TG 20:3_38:3

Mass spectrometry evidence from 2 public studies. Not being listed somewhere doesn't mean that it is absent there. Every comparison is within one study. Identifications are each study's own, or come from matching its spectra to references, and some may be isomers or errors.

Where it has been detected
- liver (Mus musculus)  1 study
- liver tumor (Mus musculus)  1 study

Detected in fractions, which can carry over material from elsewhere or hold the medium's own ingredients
- SH-SY5Y cells, endolysosomes (Homo sapiens)  1 study

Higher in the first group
- high fat diet vs control diet, both PBS injected — liver of adult male C57BL/6N mice — 7.5-fold (n=4)